== Uracil (entries 1 to 288 of 576) ==

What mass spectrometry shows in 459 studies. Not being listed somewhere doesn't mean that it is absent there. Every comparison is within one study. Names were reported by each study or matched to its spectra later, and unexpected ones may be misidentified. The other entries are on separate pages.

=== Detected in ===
  liver (Mus musculus)  34 studies
  blood plasma (Homo sapiens)  29 studies
  blood serum (Mus musculus)  29 studies
  blood serum (Homo sapiens)  20 studies
  blood plasma (Mus musculus)  20 studies
  heart (Mus musculus)  15 studies
  feces (Homo sapiens)  14 studies
  urine (Homo sapiens)  11 studies
  feces (Mus musculus)  10 studies
  kidney (Mus musculus)  10 studies
  lung (Mus musculus)  8 studies
  cecal contents (Mus musculus)  8 studies
  cultured cells (Escherichia coli)  7 studies
  brain (Mus musculus)  6 studies
  bone marrow-derived macrophages (Mus musculus)  6 studies
  hippocampus (Mus musculus)  6 studies
  cultured cells (Saccharomyces cerevisiae)  6 studies
  cerebrospinal fluid (Homo sapiens)  5 studies
  liver (Homo sapiens)  5 studies
  skeletal muscle (Mus musculus)  5 studies
  spleen (Mus musculus)  5 studies
  liver (Rattus norvegicus)  5 studies
  feces (microbial community with Homo sapiens)  5 studies
  saliva (Homo sapiens)  4 studies
  K562 cells (Homo sapiens)  4 studies
  urine (Mus musculus)  4 studies
  cerebrospinal fluid (Mus musculus)  4 studies
  hippocampus (Rattus norvegicus)  4 studies
  blood plasma (Rattus norvegicus)  4 studies
  skeletal muscle (Bos taurus)  3 studies
  MDA-MB-231 cells (Homo sapiens)  3 studies
  MCF-7 cells (Homo sapiens)  3 studies
  left ventricle (Homo sapiens)  3 studies
  retina (Mus musculus)  3 studies
  CD8 T cells (Mus musculus)  3 studies
  colon (Mus musculus)  3 studies
  cecum (Mus musculus)  3 studies
  cultured cells (Salmonella enterica)  3 studies
  feces (microbial community with Mus musculus)  3 studies
  uterine fluid (Bos taurus)  2 studies
  blood serum (Canis lupus familiaris)  2 studies
  larva (Danio rerio)  2 studies
  liver (Danio rerio)  2 studies
  whole body (Drosophila melanogaster)  2 studies
  head (Drosophila melanogaster)  2 studies
  prostate cancer cell lines (Homo sapiens)  2 studies
  stomach cancer cell lines (Homo sapiens)  2 studies
  thyroid cancer cells (Homo sapiens)  2 studies
  urinary tract cancer cells (Homo sapiens)  2 studies
  stool (Homo sapiens)  2 studies
  pancreas (Homo sapiens)  2 studies
  PC-3 cells (Homo sapiens)  2 studies
  red blood cells (Homo sapiens)  2 studies
  xenograft tumor (Homo sapiens with Mus musculus)  2 studies
  U2OS cells (Homo sapiens)  2 studies
  A375 cells (Homo sapiens)  2 studies
  right ventricle (Homo sapiens)  2 studies
  A549 cells (Homo sapiens)  2 studies
  cerebellum (Homo sapiens)  2 studies
  HEK293 cells (Homo sapiens)  2 studies
  blood (Homo sapiens)  2 studies
  quadriceps muscle (Mus musculus)  2 studies
  cecal contents (Mus musculus with Clostridium sporogenes)  2 studies
  peritoneal macrophages (Mus musculus)  2 studies
  cerebral cortex (Mus musculus)  2 studies
  colon contents (Mus musculus)  2 studies
  frontal cortex (Mus musculus)  2 studies
  cortex (Mus musculus)  2 studies
  gastrocnemius muscle (Mus musculus)  2 studies
  feces (Rattus norvegicus)  2 studies
  heart (Rattus norvegicus)  2 studies
  brain (Rattus norvegicus)  2 studies
  blood serum (Rattus norvegicus)  2 studies
  right ventricle (Rattus norvegicus)  2 studies
  cultured cells (Acinetobacter johnsonii)  1 study
  cultured cells (Acinetobacter radioresistens)  1 study
  eggs (Aedes albopictus)  1 study
  bulb (Allium sativum)  1 study
  cultured cells (Alternaria sp.)  1 study
  cultured cells (Ampelomyces sp.)  1 study
  whole animal (Aphaenogaster picea)  1 study
  inflorescence (Arabidopsis thaliana)  1 study
  leaf (Arabidopsis thaliana)  1 study
  root (Arabidopsis thaliana)  1 study
  cultured cells (Auxenochlorella protothecoides)  1 study
  cultured cells (Bacteroides fragilis)  1 study
  cultured cells (Bacteroides thetaiotaomicron)  1 study
  cultured cells (Beauveria bassiana)  1 study
  blood serum (Bos indicus)  1 study
  blood plasma (Bos taurus)  1 study
  whole animal (Caenorhabditis elegans)  1 study
  L1 larva (Caenorhabditis elegans)  1 study
  dark tea (Camellia sinensis)  1 study
  cultured cells (Candida albicans)  1 study
  duodenum (Canis lupus familiaris)  1 study
  ileum (Canis lupus familiaris)  1 study
  colon (Canis lupus familiaris)  1 study
  rectum (Canis lupus familiaris)  1 study
  biceps femoris muscle (Canis lupus familiaris)  1 study
  long digital extensor muscle (Canis lupus familiaris)  1 study
  MDCK cells (Canis lupus familiaris)  1 study
  blood plasma (Capra hircus)  1 study
  milk (Capra hircus)  1 study
  whole larvae (Centroptilum triangulifer)  1 study
  feces (Ceratotherium simum simum)  1 study
  mother bulb (Corydalis yanhusuo)  1 study
  son bulb (Corydalis yanhusuo)  1 study
  whole larva (Danio rerio)  1 study
  brain (Danio rerio)  1 study
  eye (Danio rerio)  1 study
  fin (Danio rerio)  1 study
  heart (Danio rerio)  1 study
  intestine (Danio rerio)  1 study
  muscle (Danio rerio)  1 study
  blood serum (Danio rerio)  1 study
  larva (Drosophila melanogaster)  1 study
  whole body (Drosophila pseudoobscura)  1 study
  whole body (Drosophila sechellia)  1 study
  whole body (Drosophila simulans)  1 study
  larva (Duponchelia fovealis)  1 study
  larva (Duponchelia fovealis with Beauveria bassiana)  1 study
  fruit (Eriobotrya japonica)  1 study
  feces (Felis catus)  1 study
  fruit (Fragaria x ananassa)  1 study
  edible part (Glycine max)  1 study
  cultured cells (Haemophilus influenzae)  1 study
  latex (Hevea brasiliensis)  1 study
  autonomic ganglia cancer cell lines (Homo sapiens)  1 study
  biliary tract cancer cell lines (Homo sapiens)  1 study
  bone cancer cell lines (Homo sapiens)  1 study
  breast cancer cell lines (Homo sapiens)  1 study
  central nervous system cancer cell lines (Homo sapiens)  1 study
  endometrium cancer cell lines (Homo sapiens)  1 study
  haematopoietic and lymphoid cancer cell lines (Homo sapiens)  1 study
  kidney cancer cell lines (Homo sapiens)  1 study
  large intestine cancer cell lines (Homo sapiens)  1 study
  liver cancer cell lines (Homo sapiens)  1 study
  lung cancer cell lines (Homo sapiens)  1 study
  esophagus cancer cell lines (Homo sapiens)  1 study
  ovary cancer cell lines (Homo sapiens)  1 study
  pancreas cancer cell lines (Homo sapiens)  1 study
  pleura cancer cell lines (Homo sapiens)  1 study
  salivary gland cancer cell lines (Homo sapiens)  1 study
  skin cancer cell lines (Homo sapiens)  1 study
  soft tissue cancer cell lines (Homo sapiens)  1 study
  upper aerodigestive tract cancer cell lines (Homo sapiens)  1 study
  RKO cells (Homo sapiens)  1 study
  PLC cells (Homo sapiens)  1 study
  cord blood serum (Homo sapiens)  1 study
  meconium (Homo sapiens)  1 study
  vaginal fluid (Homo sapiens)  1 study
  MDA-MB-468 cells (Homo sapiens)  1 study
  scalp (Homo sapiens)  1 study
  glioblastoma stem cells (Homo sapiens)  1 study
  AML cell lines (Homo sapiens)  1 study
  prostate (Homo sapiens)  1 study
  HT-29 cells (Homo sapiens)  1 study
  neuroblastoma cell lines (Homo sapiens)  1 study
  osteosarcoma cell lines (Homo sapiens)  1 study
  ovarian cancer cell lines (Homo sapiens)  1 study
  pancreatic cancer cell lines (Homo sapiens)  1 study
  soft tissue sarcoma cells (Homo sapiens)  1 study
  upper aerodigestive cancer cells (Homo sapiens)  1 study
  cord blood plasma (Homo sapiens)  1 study
  breast milk (Homo sapiens)  1 study
  blood serum (Homo sapiens with Plasmodium falciparum)  1 study
  feces (Homo sapiens with microbial community)  1 study
  fibroblasts (Homo sapiens)  1 study
  OVCAR-8 cells (Homo sapiens)  1 study
  NCI/ADR-RES cells (Homo sapiens)  1 study
  jejunum lumen (Homo sapiens)  1 study
  8988T cells (Homo sapiens)  1 study
  HaCaT cells (Homo sapiens)  1 study
  induced neurons (Homo sapiens)  1 study
  HOG cells (Homo sapiens)  1 study
  monocyte-derived macrophages (Homo sapiens)  1 study
  monocyte-derived macrophages (Homo sapiens with Leishmania donovani)  1 study
  intestinal lumen (Homo sapiens)  1 study
  neutrophils (Homo sapiens)  1 study
  thyroid (Homo sapiens)  1 study
  fallopian tube epithelial cells (Homo sapiens)  1 study
  ovarian cancer cells (Homo sapiens)  1 study
  BIN-67 cells (Homo sapiens)  1 study
  A549 cells (Homo sapiens with Rickettsia parkeri)  1 study
  amniotic fluid (Homo sapiens)  1 study
  inferior temporal gyrus (Homo sapiens)  1 study
  ICC21 cells (Homo sapiens)  1 study
  multiple myeloma cells (Homo sapiens)  1 study
  colorectal cancer cells (Homo sapiens)  1 study
  rectal tumor (Homo sapiens)  1 study
  KURAMOCHI cells (Homo sapiens)  1 study
  feces (Homo sapiens with Campylobacter)  1 study
  primary tumor (Homo sapiens)  1 study
  metastatic tumor (Homo sapiens)  1 study
  glioblastoma cells (Homo sapiens)  1 study
  MDA-MB-453 cells (Homo sapiens)  1 study
  HT-1080 cells (Homo sapiens)  1 study
  iPSC-derived cardiomyocytes (Homo sapiens)  1 study
  T cells (Homo sapiens)  1 study
  MIA PaCa-2 cells (Homo sapiens)  1 study
  vitreous humor (Homo sapiens)  1 study
  platelets (Homo sapiens)  1 study
  A375-VR cells (Homo sapiens)  1 study
  SEM cells (Homo sapiens)  1 study
  HEK293T cells (Homo sapiens)  1 study
  red blood cells (Homo sapiens with Babesia divergens)  1 study
  MCF10A cells (Homo sapiens)  1 study
  clear cell renal cell carcinoma (Homo sapiens)  1 study
  kidney (Homo sapiens)  1 study
  right atrium (Homo sapiens)  1 study
  cerebral cortex (Homo sapiens)  1 study
  143B cells (Homo sapiens)  1 study
  143B cells (Homo sapiens with Saccharomyces cerevisiae)  1 study
  cultured cells (Lacticaseibacillus casei)  1 study
  leaf (Lactuca sativa)  1 study
  liver (Macaca fascicularis)  1 study
  hepatic portal vein serum (Macaca fascicularis)  1 study
  blood plasma (Macaca mulatta)  1 study
  fruit (Malus domestica)  1 study
  pupa (Megachile rotundata)  1 study
  brain (Mesocricetus auratus)  1 study
  juvenile (Metacarcinus magister)  1 study
  blood plasma (Mirounga angustirostris)  1 study
  cultured cells (Mortierella alpina)  1 study
  gut (Mus musculus)  1 study
  pancreatic islets (Mus musculus)  1 study
  cervix (Mus musculus)  1 study
  vagina (Mus musculus)  1 study
  large intestine (Mus musculus)  1 study
  epididymal white adipose tissue (Mus musculus)  1 study
  bone marrow (Mus musculus)  1 study
  hindbrain (Mus musculus)  1 study
  induced pluripotent stem cells (Mus musculus)  1 study
  embryonic stem cells (Mus musculus)  1 study
  feces (Mus musculus with Bacteroides acidifaciens)  1 study
  feces (Mus musculus with Clostridia)  1 study
  glioblastoma neurospheres (Mus musculus)  1 study
  placenta (Mus musculus)  1 study
  heart left ventricle (Mus musculus)  1 study
  cecal contents (Mus musculus with Clostridioides difficile)  1 study
  blood serum (Mus musculus with Pseudomonas aeruginosa)  1 study
  tumor interstitial fluid (Mus musculus)  1 study
  blood (Mus musculus)  1 study
  kidney cortex (Mus musculus)  1 study
  feces (Mus musculus with Clostridium sporogenes)  1 study
  soft tissue sarcoma (Mus musculus)  1 study
  cecal contents (Mus musculus with Bacteroides thetaiotaomicron with Clostridium sporogenes with Escherichia coli)  1 study
  cecal contents (Mus musculus with Bacteroides thetaiotaomicron with Clostridium sporogenes with Escherichia coli with Clostridioides difficile)  1 study
  cecal contents (Mus musculus with Bacteroides thetaiotaomicron with Collinsella aerofaciens with Eubacterium rectale with Parabacteroides distasonis with Edwardsiella tarda)  1 study
  cecal contents (Mus musculus with Bacteroides thetaiotaomicron with Collinsella aerofaciens with Eubacterium rectale with Parabacteroides distasonis with Edwardsiella tarda with Clostridium sporogenes)  1 study
  cecal contents (Mus musculus with Bacteroides thetaiotaomicron)  1 study
  feces (Mus musculus with Bacteroides thetaiotaomicron with Collinsella aerofaciens with Eubacterium rectale with Parabacteroides distasonis with Edwardsiella tarda)  1 study
  feces (Mus musculus with Bacteroides thetaiotaomicron with Collinsella aerofaciens with Eubacterium rectale with Parabacteroides distasonis with Edwardsiella tarda with Clostridium sporogenes)  1 study
  feces (Mus musculus with Bacteroides thetaiotaomicron)  1 study
  urine (Mus musculus with Bacteroides thetaiotaomicron with Collinsella aerofaciens with Eubacterium rectale with Parabacteroides distasonis with Edwardsiella tarda)  1 study
  urine (Mus musculus with Bacteroides thetaiotaomicron with Collinsella aerofaciens with Eubacterium rectale with Parabacteroides distasonis with Edwardsiella tarda with Clostridium sporogenes)  1 study
  urine (Mus musculus with Bacteroides thetaiotaomicron)  1 study
  urine (Mus musculus with Clostridium sporogenes)  1 study
  urine (Mus musculus with Citrobacter portucalensis)  1 study
  feces (Mus musculus with Anaerostipes sp.)  1 study
  feces (Mus musculus with Citrobacter portucalensis)  1 study
  blood serum (Mus musculus with Citrobacter portucalensis)  1 study
  blood plasma (Mus musculus with Plasmodium chabaudi)  1 study
  hypothalamus (Mus musculus)  1 study
  medulla (Mus musculus)  1 study
  midbrain (Mus musculus)  1 study
  olfactory bulb (Mus musculus)  1 study
  pons (Mus musculus)  1 study
  thalamus (Mus musculus)  1 study
  basal ganglia (Mus musculus)  1 study
  macrophages (Mus musculus)  1 study
  macrophages (Mus musculus with Homo sapiens)  1 study
  peritoneal macrophages (Mus musculus with Homo sapiens)  1 study
  stress erythroid progenitors (Mus musculus)  1 study
  red blood cells (Mus musculus)  1 study
  duodenum (Mus musculus)  1 study
  skeletal muscle (tibialis anterior) (Mus musculus)  1 study
  skeletal muscle (upper arm) (Mus musculus)  1 study
  4T1 cells (Mus musculus)  1 study
  cecum (Mus musculus with Escherichia coli)  1 study
  hematopoietic stem and progenitor cells (Mus musculus)  1 study
  tumor-infiltrating neutrophils (Mus musculus)  1 study
  cecum (Mus musculus with microbial community)  1 study
  intestinal epithelial cells (Mus musculus)  1 study
  Fh1fl/fl cells (Mus musculus)  1 study
  Fh1-/- cells (Mus musculus)  1 study
  heart ventricle (Mus musculus)  1 study
  subcutaneous adipose tissue (Mus musculus)  1 study